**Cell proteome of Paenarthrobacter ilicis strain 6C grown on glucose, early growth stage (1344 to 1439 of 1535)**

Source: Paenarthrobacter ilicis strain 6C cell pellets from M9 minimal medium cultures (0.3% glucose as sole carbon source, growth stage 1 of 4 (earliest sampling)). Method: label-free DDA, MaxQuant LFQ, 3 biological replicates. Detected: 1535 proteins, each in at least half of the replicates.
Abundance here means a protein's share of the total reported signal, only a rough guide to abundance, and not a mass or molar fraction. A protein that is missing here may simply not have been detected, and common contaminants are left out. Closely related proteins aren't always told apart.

{"rank": 1344, "gene or accession": "chromosome_prot_GMCHHGAN_001407_1377[loc", "protein": "hypothetical protein", "share (ppm)": 22, "seen in": "3/3"}
{"rank": 1345, "gene or accession": "chromosome_prot_GMCHHGAN_001841_1798[loc", "protein": "trans-aconitate 2-methyltransferase", "share (ppm)": 22, "seen in": "3/3"}
{"rank": 1346, "gene or accession": "chromosome_prot_GMCHHGAN_001497_1463[loc", "protein": "polyphenol oxidase family protein", "share (ppm)": 22, "seen in": "3/3"}
{"rank": 1347, "gene or accession": "chromosome_prot_GMCHHGAN_001953_1909[loc", "protein": "methyltransferase domain-containing protein", "share (ppm)": 22, "seen in": "3/3"}
{"rank": 1348, "gene or accession": "chromosome_prot_GMCHHGAN_002704_2641[loc", "protein": "LuxR C-terminal-related transcriptional regulator", "share (ppm)": 22, "seen in": "3/3"}
{"rank": 1349, "gene or accession": "chromosome_prot_GMCHHGAN_001345_1315[loc", "protein": "YlxR family protein", "share (ppm)": 22, "seen in": "2/3"}
{"rank": 1350, "gene or accession": "chromosome_prot_GMCHHGAN_001903_1860[loc", "protein": "acyl-CoA dehydrogenase", "share (ppm)": 22, "seen in": "3/3"}
{"rank": 1351, "gene or accession": "chromosome_prot_GMCHHGAN_002213_2161[loc", "protein": "DAK2 domain-containing protein", "share (ppm)": 22, "seen in": "2/3"}
{"rank": 1352, "gene or accession": "chromosome_prot_GMCHHGAN_002442_2383[loc", "protein": "cysteine desulfurase family protein", "share (ppm)": 22, "seen in": "3/3"}
{"rank": 1353, "gene or accession": "chromosome_prot_GMCHHGAN_000933_908[locu", "protein": "cupin domain-containing protein", "share (ppm)": 22, "seen in": "2/3"}
{"rank": 1354, "gene or accession": "chromosome_prot_GMCHHGAN_001117_1091[loc", "protein": "lipid II:glycine glycyltransferase FemX", "share (ppm)": 22, "seen in": "3/3"}
{"rank": 1355, "gene or accession": "pPANIL_6C_prot_GMCHHGAN_003876_3800[locu", "protein": "winged helix-turn-helix domain-containing protein", "share (ppm)": 21, "seen in": "2/3"}
{"rank": 1356, "gene or accession": "chromosome_prot_GMCHHGAN_002485_2424[loc", "protein": "SDR family NAD(P)-dependent oxidoreductase", "share (ppm)": 21, "seen in": "3/3"}
{"rank": 1357, "gene or accession": "chromosome_prot_GMCHHGAN_002472_2411[loc", "protein": "amino acid ABC transporter permease", "share (ppm)": 21, "seen in": "2/3"}
{"rank": 1358, "gene or accession": "uraH", "protein": "hydroxyisourate hydrolase", "share (ppm)": 21, "seen in": "2/3"}
{"rank": 1359, "gene or accession": "chromosome_prot_GMCHHGAN_001177_1150[loc", "protein": "dihydrofolate reductase family protein", "share (ppm)": 21, "seen in": "3/3"}
{"rank": 1360, "gene or accession": "chromosome_prot_GMCHHGAN_002816_2749[loc", "protein": "gamma-aminobutyraldehyde dehydrogenase", "share (ppm)": 21, "seen in": "3/3"}
{"rank": 1361, "gene or accession": "chromosome_prot_GMCHHGAN_002527_2466[loc", "protein": "Mrp/NBP35 family ATP-binding protein", "share (ppm)": 21, "seen in": "3/3"}
{"rank": 1362, "gene or accession": "chromosome_prot_GMCHHGAN_001553_1518[loc", "protein": "hypothetical protein", "share (ppm)": 21, "seen in": "3/3"}
{"rank": 1363, "gene or accession": "chromosome_prot_GMCHHGAN_003259_3191[loc", "protein": "ribokinase", "share (ppm)": 21, "seen in": "2/3"}
{"rank": 1364, "gene or accession": "chromosome_prot_GMCHHGAN_002927_2860[loc", "protein": "MarR family transcriptional regulator", "share (ppm)": 21, "seen in": "2/3"}
{"rank": 1365, "gene or accession": "chromosome_prot_GMCHHGAN_002889_2822[loc", "protein": "polysaccharide pyruvyl transferase family protein", "share (ppm)": 21, "seen in": "3/3"}
{"rank": 1366, "gene or accession": "chromosome_prot_GMCHHGAN_001589_1554[loc", "protein": "GNAT family N-acetyltransferase", "share (ppm)": 21, "seen in": "3/3"}
{"rank": 1367, "gene or accession": "chromosome_prot_GMCHHGAN_000872_848[locu", "protein": "hypothetical protein", "share (ppm)": 21, "seen in": "2/3"}
{"rank": 1368, "gene or accession": "chromosome_prot_GMCHHGAN_002987_2920[loc", "protein": "ArsR/SmtB family transcription factor", "share (ppm)": 21, "seen in": "2/3"}
{"rank": 1369, "gene or accession": "chromosome_prot_GMCHHGAN_001225_1198[loc", "protein": "inositol monophosphatase", "share (ppm)": 21, "seen in": "3/3"}
{"rank": 1370, "gene or accession": "chromosome_prot_GMCHHGAN_000388_375[locu", "protein": "hypothetical protein", "share (ppm)": 21, "seen in": "3/3"}
{"rank": 1371, "gene or accession": "chromosome_prot_GMCHHGAN_001222_1195[loc", "protein": "FtsK/SpoIIIE domain-containing protein", "share (ppm)": 21, "seen in": "3/3"}
{"rank": 1372, "gene or accession": "chromosome_prot_GMCHHGAN_000017_15[locus", "protein": "rhomboid family intramembrane serine protease", "share (ppm)": 21, "seen in": "3/3"}
{"rank": 1373, "gene or accession": "chromosome_prot_GMCHHGAN_002135_2087[loc", "protein": "hypothetical protein", "share (ppm)": 21, "seen in": "3/3"}
{"rank": 1374, "gene or accession": "chromosome_prot_GMCHHGAN_002754_2690[loc", "protein": "helix-turn-helix domain-containing protein", "share (ppm)": 21, "seen in": "2/3"}
{"rank": 1375, "gene or accession": "dnaA", "protein": "chromosomal replication initiator protein DnaA", "share (ppm)": 21, "seen in": "2/3"}
{"rank": 1376, "gene or accession": "chromosome_prot_GMCHHGAN_001610_1575[loc", "protein": "DUF402 domain-containing protein", "share (ppm)": 21, "seen in": "3/3"}
{"rank": 1377, "gene or accession": "chromosome_prot_GMCHHGAN_002058_2014[loc", "protein": "MurT ligase domain-containing protein", "share (ppm)": 21, "seen in": "3/3"}
{"rank": 1378, "gene or accession": "chromosome_prot_GMCHHGAN_002909_2842[loc", "protein": "ATP-binding protein", "share (ppm)": 21, "seen in": "3/3"}
{"rank": 1379, "gene or accession": "chromosome_prot_GMCHHGAN_002032_1988[loc", "protein": "shikimate kinase", "share (ppm)": 20, "seen in": "2/3"}
{"rank": 1380, "gene or accession": "pPANIL_6C_prot_GMCHHGAN_003811_3735[locu", "protein": "ArsR/SmtB family transcription factor", "share (ppm)": 20, "seen in": "3/3"}
{"rank": 1381, "gene or accession": "chromosome_prot_GMCHHGAN_001208_1181[loc", "protein": "SDR family oxidoreductase", "share (ppm)": 20, "seen in": "3/3"}
{"rank": 1382, "gene or accession": "chromosome_prot_GMCHHGAN_002916_2849[loc", "protein": "TetR/AcrR family transcriptional regulator", "share (ppm)": 20, "seen in": "2/3"}
{"rank": 1383, "gene or accession": "chromosome_prot_GMCHHGAN_003349_3280[loc", "protein": "NtaA/DmoA family FMN-dependent monooxygenase", "share (ppm)": 20, "seen in": "3/3"}
{"rank": 1384, "gene or accession": "chromosome_prot_GMCHHGAN_001780_1737[loc", "protein": "DUF2945 domain-containing protein", "share (ppm)": 20, "seen in": "3/3"}
{"rank": 1385, "gene or accession": "chromosome_prot_GMCHHGAN_002656_2594[loc", "protein": "P1 family peptidase", "share (ppm)": 20, "seen in": "3/3"}
{"rank": 1386, "gene or accession": "chromosome_prot_GMCHHGAN_003681_3606[loc", "protein": "hypothetical protein", "share (ppm)": 20, "seen in": "2/3"}
{"rank": 1387, "gene or accession": "chromosome_prot_GMCHHGAN_001997_1953[loc", "protein": "DUF4870 domain-containing protein", "share (ppm)": 20, "seen in": "3/3"}
{"rank": 1388, "gene or accession": "chromosome_prot_GMCHHGAN_000984_959[locu", "protein": "winged helix-turn-helix domain-containing protein", "share (ppm)": 20, "seen in": "2/3"}
{"rank": 1389, "gene or accession": "chromosome_prot_GMCHHGAN_000165_156[locu", "protein": "hypothetical protein", "share (ppm)": 20, "seen in": "2/3"}
{"rank": 1390, "gene or accession": "chromosome_prot_GMCHHGAN_000740_720[locu", "protein": "carbon-nitrogen hydrolase family protein", "share (ppm)": 20, "seen in": "2/3"}
{"rank": 1391, "gene or accession": "chromosome_prot_GMCHHGAN_002918_2851[loc", "protein": "glycosyltransferase family 2 protein", "share (ppm)": 20, "seen in": "3/3"}
{"rank": 1392, "gene or accession": "chromosome_prot_GMCHHGAN_002034_1990[loc", "protein": "shikimate dehydrogenase", "share (ppm)": 20, "seen in": "3/3"}
{"rank": 1393, "gene or accession": "chromosome_prot_GMCHHGAN_003151_3083[loc", "protein": "hypothetical protein", "share (ppm)": 20, "seen in": "2/3"}
{"rank": 1394, "gene or accession": "chromosome_prot_GMCHHGAN_003519_3444[loc", "protein": "alpha/beta fold hydrolase", "share (ppm)": 20, "seen in": "3/3"}
{"rank": 1395, "gene or accession": "chromosome_prot_GMCHHGAN_001883_1840[loc", "protein": "hypothetical protein", "share (ppm)": 19, "seen in": "2/3"}
{"rank": 1396, "gene or accession": "chromosome_prot_GMCHHGAN_003641_3566[loc", "protein": "hypothetical protein", "share (ppm)": 19, "seen in": "2/3"}
{"rank": 1397, "gene or accession": "pPANIL_6C_prot_GMCHHGAN_003847_3771[locu", "protein": "glycoside hydrolase family 3 protein", "share (ppm)": 19, "seen in": "3/3"}
{"rank": 1398, "gene or accession": "pth", "protein": "aminoacyl-tRNA hydrolase", "share (ppm)": 19, "seen in": "3/3"}
{"rank": 1399, "gene or accession": "chromosome_prot_GMCHHGAN_003179_3111[loc", "protein": "aldo/keto reductase", "share (ppm)": 19, "seen in": "3/3"}
{"rank": 1400, "gene or accession": "chromosome_prot_GMCHHGAN_003336_3267[loc", "protein": "DUF6036 family nucleotidyltransferase", "share (ppm)": 19, "seen in": "3/3"}
{"rank": 1401, "gene or accession": "chromosome_prot_GMCHHGAN_001980_1936[loc", "protein": "FAD-binding dehydrogenase", "share (ppm)": 19, "seen in": "3/3"}
{"rank": 1402, "gene or accession": "chromosome_prot_GMCHHGAN_002928_2861[loc", "protein": "DUF1295 domain-containing protein", "share (ppm)": 19, "seen in": "3/3"}
{"rank": 1403, "gene or accession": "chromosome_prot_GMCHHGAN_002621_2559[loc", "protein": "SAM-dependent methyltransferase", "share (ppm)": 19, "seen in": "3/3"}
{"rank": 1404, "gene or accession": "rimI", "protein": "ribosomal protein S18-alanine N-acetyltransferase", "share (ppm)": 19, "seen in": "3/3"}
{"rank": 1405, "gene or accession": "chromosome_prot_GMCHHGAN_000860_836[locu", "protein": "siderophore-interacting protein", "share (ppm)": 18, "seen in": "3/3"}
{"rank": 1406, "gene or accession": "chromosome_prot_GMCHHGAN_003687_3612[loc", "protein": "hypothetical protein", "share (ppm)": 18, "seen in": "3/3"}
{"rank": 1407, "gene or accession": "chromosome_prot_GMCHHGAN_001616_1581[loc", "protein": "HRDC domain-containing protein", "share (ppm)": 18, "seen in": "3/3"}
{"rank": 1408, "gene or accession": "chromosome_prot_GMCHHGAN_000042_39[locus", "protein": "flavin monoamine oxidase family protein", "share (ppm)": 18, "seen in": "3/3"}
{"rank": 1409, "gene or accession": "chromosome_prot_GMCHHGAN_002724_2661[loc", "protein": "thymidylate synthase", "share (ppm)": 18, "seen in": "2/3"}
{"rank": 1410, "gene or accession": "chromosome_prot_GMCHHGAN_001868_1825[loc", "protein": "ABC transporter ATP-binding protein", "share (ppm)": 18, "seen in": "3/3"}
{"rank": 1411, "gene or accession": "chromosome_prot_GMCHHGAN_001127_1101[loc", "protein": "metallopeptidase family protein", "share (ppm)": 18, "seen in": "2/3"}
{"rank": 1412, "gene or accession": "hpaH", "protein": "2-oxo-hept-4-ene-1,7-dioate hydratase", "share (ppm)": 18, "seen in": "2/3"}
{"rank": 1413, "gene or accession": "chromosome_prot_GMCHHGAN_003319_3250[loc", "protein": "group II truncated hemoglobin", "share (ppm)": 18, "seen in": "3/3"}
{"rank": 1414, "gene or accession": "chromosome_prot_GMCHHGAN_002764_2700[loc", "protein": "DEAD/DEAH box helicase", "share (ppm)": 18, "seen in": "3/3"}
{"rank": 1415, "gene or accession": "murQ", "protein": "N-acetylmuramic acid 6-phosphate etherase", "share (ppm)": 18, "seen in": "2/3"}
{"rank": 1416, "gene or accession": "chromosome_prot_GMCHHGAN_000051_48[locus", "protein": "GntR family transcriptional regulator", "share (ppm)": 18, "seen in": "2/3"}
{"rank": 1417, "gene or accession": "chromosome_prot_GMCHHGAN_003016_2949[loc", "protein": "MarP family serine protease", "share (ppm)": 18, "seen in": "2/3"}
{"rank": 1418, "gene or accession": "chromosome_prot_GMCHHGAN_000995_970[locu", "protein": "DNA cytosine methyltransferase", "share (ppm)": 18, "seen in": "3/3"}
{"rank": 1419, "gene or accession": "chromosome_prot_GMCHHGAN_003313_3244[loc", "protein": "sugar phosphate isomerase/epimerase family protein", "share (ppm)": 18, "seen in": "3/3"}
{"rank": 1420, "gene or accession": "chromosome_prot_GMCHHGAN_000084_81[locus", "protein": "amidase", "share (ppm)": 17, "seen in": "3/3"}
{"rank": 1421, "gene or accession": "chromosome_prot_GMCHHGAN_003633_3558[loc", "protein": "heavy metal translocating P-type ATPase", "share (ppm)": 17, "seen in": "3/3"}
{"rank": 1422, "gene or accession": "chromosome_prot_GMCHHGAN_003018_2951[loc", "protein": "NUDIX hydrolase", "share (ppm)": 17, "seen in": "3/3"}
{"rank": 1423, "gene or accession": "chromosome_prot_GMCHHGAN_002649_2587[loc", "protein": "tRNA pseudouridine(38-40) synthase TruA", "share (ppm)": 17, "seen in": "3/3"}
{"rank": 1424, "gene or accession": "chromosome_prot_GMCHHGAN_003340_3271[loc", "protein": "LLM class flavin-dependent oxidoreductase", "share (ppm)": 17, "seen in": "2/3"}
{"rank": 1425, "gene or accession": "chromosome_prot_GMCHHGAN_000391_378[locu", "protein": "LacI family DNA-binding transcriptional regulator", "share (ppm)": 17, "seen in": "3/3"}
{"rank": 1426, "gene or accession": "chromosome_prot_GMCHHGAN_001216_1189[loc", "protein": "transglutaminase family protein", "share (ppm)": 17, "seen in": "3/3"}
{"rank": 1427, "gene or accession": "chromosome_prot_GMCHHGAN_000527_514[locu", "protein": "CoA-binding protein", "share (ppm)": 17, "seen in": "3/3"}
{"rank": 1428, "gene or accession": "cycA", "protein": "D-serine/D-alanine/glycine transporter", "share (ppm)": 17, "seen in": "3/3"}
{"rank": 1429, "gene or accession": "chromosome_prot_GMCHHGAN_003315_3246[loc", "protein": "LacI family DNA-binding transcriptional regulator", "share (ppm)": 17, "seen in": "3/3"}
{"rank": 1430, "gene or accession": "tgt", "protein": "tRNA guanosine(34) transglycosylase Tgt", "share (ppm)": 17, "seen in": "3/3"}
{"rank": 1431, "gene or accession": "chromosome_prot_GMCHHGAN_003453_3378[loc", "protein": "sugar porter family MFS transporter", "share (ppm)": 17, "seen in": "2/3"}
{"rank": 1432, "gene or accession": "chromosome_prot_GMCHHGAN_000892_868[locu", "protein": "amino acid ABC transporter ATP-binding protein", "share (ppm)": 17, "seen in": "2/3"}
{"rank": 1433, "gene or accession": "chromosome_prot_GMCHHGAN_000030_28[locus", "protein": "FtsW/RodA/SpoVE family cell cycle protein", "share (ppm)": 16, "seen in": "3/3"}
{"rank": 1434, "gene or accession": "chromosome_prot_GMCHHGAN_001954_1910[loc", "protein": "prolyl oligopeptidase family serine peptidase", "share (ppm)": 16, "seen in": "3/3"}
{"rank": 1435, "gene or accession": "chromosome_prot_GMCHHGAN_001289_1259[loc", "protein": "acyl-CoA dehydrogenase family protein", "share (ppm)": 16, "seen in": "2/3"}
{"rank": 1436, "gene or accession": "chromosome_prot_GMCHHGAN_000697_680[locu", "protein": "phosphoenolpyruvate carboxykinase (GTP)", "share (ppm)": 16, "seen in": "3/3"}
{"rank": 1437, "gene or accession": "chromosome_prot_GMCHHGAN_001798_1755[loc", "protein": "FAD-binding monooxygenase", "share (ppm)": 16, "seen in": "2/3"}
{"rank": 1438, "gene or accession": "chromosome_prot_GMCHHGAN_003352_3283[loc", "protein": "LLM class flavin-dependent oxidoreductase", "share (ppm)": 16, "seen in": "3/3"}
{"rank": 1439, "gene or accession": "chromosome_prot_GMCHHGAN_003111_3043[loc", "protein": "NUDIX hydrolase", "share (ppm)": 16, "seen in": "2/3"}